**Homo sapiens SKAP2 Src kinase-associated phosphoprotein 2 [O75563]**

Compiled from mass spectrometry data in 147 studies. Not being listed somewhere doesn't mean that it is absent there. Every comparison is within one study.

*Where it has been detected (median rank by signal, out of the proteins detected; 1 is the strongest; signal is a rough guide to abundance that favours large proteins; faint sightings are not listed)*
blood platelets [#350 of 2600 (4 studies, 260 to 400)]
NB4 cells [#450 of 3800 (1 study)]
platelets [#420 of 3100 (7 studies, 200 to 530)]
blood neutrophils [#520 of 3500 (10 studies, middle half 460 to 640)]
neutrophils [#560 of 2900 (5 studies, 240 to 880)]
peripheral blood mononuclear cells [#840 of 6100 (4 studies, 510 to 1100)]
low-density neutrophils [#620 of 3200 (1 study)]
intermediate monocytes [#730 of 4100 (1 study)]
iPSC-derived microglia [#970 of 6500 (3 studies, 910 to 1400)]
U1 cells (Homo sapiens with Human immunodeficiency virus 1) [#1100 of 6400 (1 study)]
monocytes [#730 of 2900 (4 studies, 630 to 1100)]
circulating osteoprogenitor cells [#810 of 2900 (1 study)]
pleura [#1300 of 5500 (1 study)]
monocyte-derived macrophages [#1100 of 3900 (8 studies, middle half 920 to 1400)]
leukocytes [#520 of 880 (1 study)]
gingival crevicular fluid (Homo sapiens with microbial community) [#900 of 2500 (1 study)]
leukemic stem/progenitor cells [#1600 of 7800 (1 study)]
occipital artery [#1300 of 4200 (1 study)]
monocytes (Homo sapiens with Zika virus) [#1100 of 2800 (1 study)]
sputum [#1100 of 2600 (1 study)]
drain fluid [#830 of 1500 (1 study)]
iPSC-derived macrophages [#1500 of 4500 (4 studies, 740 to 3000)]
monocyte-derived mature dendritic cells [#1400 of 3900 (1 study)]
monocyte-derived mature dendritic cells (Homo sapiens with Human alphaherpesvirus 1) [#1400 of 3900 (1 study)]
AML blasts [#1800 of 5800 (2 studies, 1400 to 2100)]
monocyte-derived mature dendritic cells (Homo sapiens with Human alphaherpesvirus 2) [#1500 of 3900 (1 study)]
OCI cells [#1300 of 2900 (1 study)]
bronchoalveolar lavage fluid [#1700 of 4600 (1 study)]
HL-60 cells [#1700 of 4600 (4 studies, 590 to 3400)]
mature monocyte-derived dendritic cells [#1600 of 3800 (1 study)]
microglia [#2200 of 7200 (1 study)]
mature monocyte-derived dendritic cells (Homo sapiens with human herpesvirus 1) [#1600 of 3800 (1 study)]
vertebra [#2000 of 5700 (1 study)]
mature monocyte-derived dendritic cells (Homo sapiens with human herpesvirus 2) [#1600 of 3800 (1 study)]
U937 cells [#2000 of 5400 (6 studies, 1300 to 2200)]
pelvis [#2000 of 5400 (1 study)]
AML cells [#2200 of 6000 (3 studies, 2100 to 4000)]
uterine fluid [#1400 of 2400 (1 study)]
MUTZ-3 cells [#1900 of 4200 (1 study)]
mobilized peripheral blood CD34+ cells [#2700 of 8300 (1 study)]
SKM-1 cells [#2300 of 6000 (1 study)]
macrophages [#1900 of 3900 (1 study)]
CD34+ hematopoietic stem/progenitor cells [#2500 of 7000 (1 study)]
LOUCY cells [#1900 of 3600 (1 study)]
peripheral blood leukemia cells [#2400 of 5600 (3 studies, 2300 to 3100)]
pancreatic tumor [#3000 of 8200 (2 studies, 2600 to 3400)]
peripheral blood leukocytes [#2100 of 4100 (1 study)]
CD4+CCR6+ T cells [#2400 of 5000 (1 study)]
CD34+ bone marrow cells [#2200 of 4100 (1 study)]
vertebra bone marrow [#2600 of 5400 (1 study)]
T cells [#2700 of 5400 (1 study)]
metastatic pancreatic ductal adenocarcinoma tumor [#3100 of 7000 (1 study)]
acute myeloid leukemia cells [#2400 of 4300 (1 study)]
skull [#2700 of 5100 (1 study)]
PLB-985 cells [#2900 of 5900 (1 study)]
peripheral blood AML blasts [#2800 of 5500 (1 study)]
thymus [#2100 of 3100 (1 study)]
ALL-SIL cells [#2200 of 3300 (1 study)]
temporal artery [#2500 of 4200 (1 study)]
THP-1 macrophages [#2900 of 5600 (4 studies, 1700 to 4200)]
bone marrow plasma cells [#3100 of 5900 (1 study)]
TEX cells [#3400 of 6800 (1 study)]
lung [#4000 of 8800 (3 studies, 3800 to 4500)]
ME-1 cells [#3300 of 5800 (1 study)]
CD8+ CAR-T cells [#3500 of 6400 (1 study)]
SIG-M5 cells [#3400 of 5800 (1 study)]
pelvis bone marrow [#3300 of 5500 (1 study)]
HEL cells [#3300 of 5500 (1 study)]
PL-21 cells [#3300 of 5700 (1 study)]
MOLM-13 cells [#3600 of 6600 (2 studies, 1100 to 6100)]
MM1 cells [#3500 of 5900 (1 study)]
OCI-AML3 cells [#3600 of 6000 (1 study)]
K562 cells [#3600 of 5800 (2 studies, 1800 to 5300)]
liver [#4100 of 7500 (2 studies, 3400 to 4800)]
THP-1 cells [#3700 of 6100 (6 studies, 2300 to 4300)]
memory T cells [#3500 of 5500 (1 study)]
liver metastasis [#4100 of 7000 (1 study)]
KG-1 cells [#3900 of 6000 (1 study)]
OCI-AML2 cells [#3900 of 6100 (1 study)]
OCI-AML5 cells [#3800 of 5900 (1 study)]
THP-1 macrophages (Homo sapiens with Vaccinia virus) [#4300 of 7200 (1 study)]
synovial membrane [#4600 of 7000 (1 study)]
MV4-11 cells [#5100 of 8400 (2 studies, 4700 to 5500)]
colorectal tumor [#5100 of 8000 (2 studies, 4200 to 6100)]
Calu-3 cells (Homo sapiens with Severe acute respiratory syndrome coronavirus 2) [#5000 of 7400 (1 study)]

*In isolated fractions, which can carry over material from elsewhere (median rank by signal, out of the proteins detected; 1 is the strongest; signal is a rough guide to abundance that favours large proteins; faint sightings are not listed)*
platelets, extracellular vesicles [#210 of 810 (1 study)]
leukocyte- and platelet-rich fibrin, culture medium [#250 of 900 (1 study)]
neutrophils, cytosol [#350 of 1500 (1 study)]
platelets, secretome [#400 of 1900 (1 study)]
blood plasma, extracellular vesicles [#650 of 2700 (2 studies, 520 to 780)]

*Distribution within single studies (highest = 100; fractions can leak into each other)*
haematopoietic and lymphoid cancer cell lines 100, pleura cancer cell lines 79, upper aerodigestive tract cancer cell lines 41, endometrium cancer cell lines 38, down to bone cancer cell lines 23
HCC70 cells 100, HCC1937 cells 42, BT-549 cells 22, HCC1954 cells 19, down to LCC2 cells 14
Kupffer cells 100
U-937 cells 100, SKM-1 cells 96, PLB-985 cells 58, ME-1 cells 47, down to Kasumi-1 cells 3
ALL-SIL cells 100, MOLT-13 cells 67, COG-LL-355h cells 66, DND-41 cells 65, down to MOLT-3 cells 3
stromal vascular fraction 100
NOMO-1 cells 100, MOLM-16 cells 32, K562 cells 28

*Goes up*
interferon gamma vs untreated [cultured human cardiac endothelial cells]: quantified only in Cardiac IFNγ (n=3)
tazemetostat vs DMSO, wild-type HIV-1 infection [human CD4+ T cells infected in vitro with wild-type HIV-1]: 1.7× (n=6)
14 days on 2D polystyrene vs day 0 [CD34-positive hematopoietic stem cells from mobilized peripheral blood of healthy donors, expanded in vitro]: 1.7× (n=4)
MG132 (from 2 h after infection) vs no MG132, in vaccinia virus infection at 12 h [human HFFF-TERT fibroblasts]: 1.9× (n=3)
interferon gamma vs untreated [cultured human umbilical vein endothelial cells]: quantified only in HUVEC IFNγ (n=3)
8 uM Bortezomib (4 h) vs untreated, proliferative cells [human IMR90 lung fibroblasts]: quantified only in Prolif. + Bortezomib (n=4)
8 uM Bortezomib (4 h) vs untreated, senescent cells [human IMR90 lung fibroblasts]: quantified only in Senescent + Bortezomib (n=4)
interferon gamma vs untreated [cultured human kidney endothelial cells]: quantified only in Kidney IFNγ (n=3)
CAF-induced MDSC vs immature dendritic cells [monocyte-derived myeloid cells from healthy human blood donors]: 5.4× (n=3)
rosiglitazone vs DMSO (8 days) [in vitro differentiated human SGBS adipocytes]: 4.8× (n=3)
10 µM TBBPS vs DMSO (8 days) [in vitro differentiated human SGBS adipocytes]: 2.7× (n=4)
periprosthetic joint infection vs non-infectious arthroplasty failure [sonicate fluid from arthroplasty components removed at revision surgery from people]: 11× (n=24)
PMA-differentiated M0 macrophages vs undifferentiated THP-1 monocytes [PMA-differentiated human THP-1 macrophages vs human THP-1 cells]: 1.7× (n=3)
reconditioning with whole blood vs decellularized [tissue-engineered human veins]: 2.3× (n=15)

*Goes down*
TGS1 knockdown vs control shRNA [human acute myeloid leukaemia cells]: 2.2× (n=3)
doxycycline-induced SPG7 E409Q vs uninduced (DMSO) [human HEK cells with inducible His-tagged SPG7]: 1.6× (n=5)
imatinib-resistant ImR vs parental K562, both drug-free [human K562 chronic myeloid leukemia cells and their imatinib-resistant derivative ImR]: 2.3× (n=4)
M1 macrophages vs monocytes [monocyte-derived myeloid cells from healthy human blood donors vs monocytes from healthy human blood donors]: 1.9× (n=3)
M2 macrophages vs monocytes [monocyte-derived myeloid cells from healthy human blood donors vs monocytes from healthy human blood donors]: 2.3× (n=3)
SKAP2 knockout vs wild type [human NB4 promyelocytic leukemia cells differentiated with ATRA for 7 days]: quantified only in wild type (n=3)
5 uM brequinar (24 h) vs DMSO [human PaTu-8902 pancreatic cancer cells]: 1.8× (n=3)
chronic vs acute stimulation at day 8 [in vitro stimulated primary human T cells]: 3.8× (n=3)

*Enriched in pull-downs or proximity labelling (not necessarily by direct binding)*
EGFP-MAST1 truncation mast27 pull-down vs EGFP alone [GFP-Trap pull-downs from human HEK293 cells overexpressing EGFP-tagged constructs]: quantified only in MAST1 trunc 27 (n=3)
EGFP-MAST1 truncation mast116 pull-down vs EGFP alone [GFP-Trap pull-downs from human HEK293 cells overexpressing EGFP-tagged constructs]: quantified only in MAST1 trunc 116 (n=3)
EGFP-MAST1 truncation mast168 pull-down vs EGFP alone [GFP-Trap pull-downs from human HEK293 cells overexpressing EGFP-tagged constructs]: quantified only in MAST1 trunc 168 (n=3)

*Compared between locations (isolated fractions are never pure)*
nucleus vs cytosol, resting cells [Homo sapiens CD4+ T cells]: 2.7× lower (n=3)
membrane/organelle fraction vs cytosol, resting cells [Homo sapiens CD4+ T cells]: 2.2× lower (n=3)
monocytes vs CD8+ T cells [Homo sapiens]: 20× higher (n=4)

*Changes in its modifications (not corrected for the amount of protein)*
S6 phosphorylation (O75563): 10% serum (10 min) vs untreated [human HaCaT cells]: 250× higher (n=4)
S6 phosphorylation (O75563): SCF (8 min) vs untreated [human skin-derived mast cells cultured from skin]: quantified only in SCF 8 min (n=3)
S6 phosphorylation (O75563): SCF (30 min) vs untreated [human skin-derived mast cells cultured from skin]: quantified only in SCF 30 min (n=3)
S6 phosphorylation (O75563): SCF (8 min) vs untreated [human skin-derived mast cells cultured from foreskin tissue]: quantified only in SCF 8 min (n=3)
S6 phosphorylation (O75563): SCF (30 min) vs untreated [human skin-derived mast cells cultured from foreskin tissue]: quantified only in SCF 30 min (n=3)
Y151 phosphotyrosine (O75563): CRP-XL (10 µg/ml, 5 min) vs resting [washed blood platelets from healthy adult volunteers]: 2.6× lower (n=5)
Y152 phosphotyrosine (O75563): CRP-XL (10 µg/ml, 5 min) vs resting [washed blood platelets from healthy adult volunteers]: 1.5× lower (n=5)
Y197 phosphotyrosine (O75563): CRP-XL (10 µg/ml, 5 min) vs resting [washed blood platelets from healthy adult volunteers]: 1.7× lower (n=5)
Y325 phosphotyrosine (O75563): CRP-XL (10 µg/ml, 5 min) vs resting [washed blood platelets from healthy adult volunteers]: 1.3× lower (n=5)
Y325 phosphotyrosine (O75563): BTK L528W vs wild-type BTK, both DMSO-treated [human TMD8 lymphoma cells expressing BTK]: 1.8× lower (n=2)
Y75 phosphorylation (O75563): imatinib-resistant ImR vs parental K562, both drug-free [human K562 chronic myeloid leukemia cells and their imatinib-resistant derivative ImR]: 5.9× lower (n=4)